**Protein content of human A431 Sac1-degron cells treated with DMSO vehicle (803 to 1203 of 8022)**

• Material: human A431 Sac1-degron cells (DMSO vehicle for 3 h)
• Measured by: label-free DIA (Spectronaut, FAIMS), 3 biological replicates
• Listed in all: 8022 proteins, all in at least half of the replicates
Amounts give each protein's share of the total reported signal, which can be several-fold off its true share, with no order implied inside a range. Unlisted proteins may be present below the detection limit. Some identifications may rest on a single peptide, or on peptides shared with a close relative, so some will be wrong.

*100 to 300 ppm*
• AARS1
• ACAD9
• ACLY
• ACOT1
• ACOT9
• ACTR1B
• ACTR3
• ADGRE3
• ADH7
• ADPGK
• AFG3L2
• AIMP2
• AKAP8
• ALCAM
• ALDH1A3
• ALDH1B1
• ALDH9A1
• ALYREF
• AP1G1
• APOBEC3B
• APOL2
• ARCN1
• ARL1
• ARPC1B
• ARPC2
• ARPC3
• ASNS
• ASS1
• ATAD3A
• ATP5ME
• ATP5PB
• ATP6V1A
• BAG6
• BAIAP2L1
• BRD4
• BST2
• BZW1
• BZW2
• CACYBP
• CAD
• CAPNS1
• CAPZA2
• CAVIN3
• CBX1
• CCN1
• CD109
• CD47
• CDKN2AIPNL
• CHCHD6
• CHD3
• CHD4
• CLPB
• CLPX
• CLUH
• CMC2
• CMPK1
• CNPY2
• CNTNAP5
• COA7
• CORO1B
• COX17
• COX6C
• CPNE1
• CPNE3
• CPSF2
• CPT2
• CREBZF
• CRTAP
• CRYBG1
• CSNK1A1
• CSNK2A1
• CSNK2B
• CSTF1
• CTBP1
• CTNNBL1
• CTNND1
• CTSH
• CYB5R3
• CYCS
• CYFIP1
• DBT
• DDX23
• DDX39A
• DDX46
• DDX47
• DDX54
• DDX56
• DKC1
• DLAT
• DLG1
• DNAJB1
• DNASE2
• DNM2
• DNTTIP2
• DUT
• ECI2
• ECM2
• EEA1
• EIF3H
• EIF4G2
• EIF5A
• ELOC
• EMC1
• EMD
• EMG1
• EPB41L1
• ESD
• ESYT1
• ETF1
• ETHE1
• EXOSC4
• EXOSC5
• FDXR
• FHL2
• FKBP8
• FLOT1
• FTSJ3
• FXR1
• G3BP2
• G6PD
• GALNT7
• GART
• GGH
• GNAI2
• GNG12
• GNL2
• GORASP2
• GRSF1
• H1-0
• HDAC2
• HEATR1
• HK1
• HK2
• HPCAL1
• HPDL
• HSD17B10
• HSPA1L
• HTATIP2
• IARS2
• IDH1
• IGF2BP2
• IGF2BP3
• IGF2R
• IK
• IPO5
• IVD
• JUN
• KIF7
• KPNA4
• KRT1
• KRT14
• LANCL2
• LARS1
• LBR
• LOC102724159
• LONP1
• LSM4
• LSM6
• LSM7
• LTA4H
• LUC7L
• M6PR
• MARCKS
• ME2
• METTL25B
• MIPOL1
• MKRN2
• MOGS
• MRPL15
• MRPL19
• MRPL38
• MRPL41
• MRPL45
• MRPS16
• MRPS26
• MRPS27
• MRPS6
• MRPS7
• MSH2
• MSH6
• MTHFD1L
• MTX2
• NAP1L4
• NAPA
• NARS1
• NDUFA10
• NDUFA8
• NDUFAF2
• NDUFS2
• NDUFS3
• NDUFS8
• NDUFV2
• NEDD8
• NENF
• NHERF1
• NHP2
• NIBAN2
• NIP7
• NIPSNAP1
• NNT
• NOL6
• NOP10
• NOP16
• NOP58
• NOSIP
• NPLOC4
• NRAS
• NSA2
• NSF
• NSFL1C
• NUCB1
• NUDCD1
• NUFIP2
• NUMB
• NUP133
• NUP160
• NUP214
• NUP37
• NUP62
• NUP85
• NUP88
• NUTF2
• OLA1
• OPA1
• OR5BS1
• P4HA1
• PAICS
• PARP1
• PCK2
• PDIA5
• PDLIM4
• PFKP
• PGLS
• PHLDA2
• PLOD1
• PLRG1
• PLS3
• PLXNB2
• POFUT1
• POLR1G
• POLR2A
• POLR2C
• PPA2
• PPID
• PPIG
• PPIH
• PPIL1
• PPM1G
• PPP1CC
• PPP1R12A
• PPP1R18
• PPT1
• PRKAR2A
• PRPF31
• PRPF4
• PSIP1
• PSMA2
• PSMB5
• PSMB7
• PSMD12
• PSMD14
• PSMD3
• PSMD7
• PSME2
• PTPN1
• PYCR1
• RAB10
• RAB11B
• RAB18
• RAB5A
• RAB6A
• RAB8A
• RABL3
• RAD21
• RAD50
• RALB
• RANBP1
• RANBP2
• RARRES1
• RAVER1
• RBBP7
• RBM10
• RBM17
• RBM4
• RCC2
• REM2
• RFC2
• RFC4
• RFC5
• RGPD8
• RMDN1
• RNH1
• RNMT
• RPL29
• RPL36A
• RPN2
• RPS6
• RRP1
• RRP15
• RRP1B
• RTN4
• RTRAF
• S100A14
• S100A16
• SAFB2
• SALL2
• SART3
• SCAF4
• SCRIB
• SDHB
• SEC24C
• SEC61A1
• SEC61B
• SEC62
• SEPTIN2
• SERBP1
• SERPINB5
• SERPINH1
• SF3A2
• SGCB
• SGTA
• SH3GL1
• SH3PXD2A
• SKIC8
• SLC25A22
• SLC35B2
• SLC38A5
• SMARCA5
• SMARCE1
• SMCO3
• SMU1
• SNTB2
• SNX3
• SORD
• SPATS2L
• SPRYD4
• SPTBN1
• SQSTM1
• SRC
• SRP9
• SRSF11
• SSBP1
• STAU1
• STOML2
• STRAP
• STT3A
• SUCLG2
• SUPT4H1
• SUPT5H
• SUPT6H
• SYNJ2BP
• SYNM
• TARS1
• TBCA
• TBL3
• TCEA1
• TFAM
• THEM6
• THOC1
• THOC2
• THOC3
• THOC5
• THOC6
• THRAP3
• TIMM8B
• TIMM9
• TJP2
• TM9SF3
• TM9SF4
• TMCO1
• TMED10
• TMED9
• TMEM11
• TMEM33
• TMSB4X
• TPR
• TRMT10C
• TRMT112
• TST
• TTC1
• TXNL1
• TXNRD1
• U2SURP
• UBA1
• UBA2
• UFD1
• USP5
• UTP14A
• UTP18
• WBP11
• WDR75
• WDR77
• WDR82
• WNK1
• YWHAH
• YWHAQ
• ZC3H14
• ZC3H18
• ZNF207
• ZRANB2
• ZYX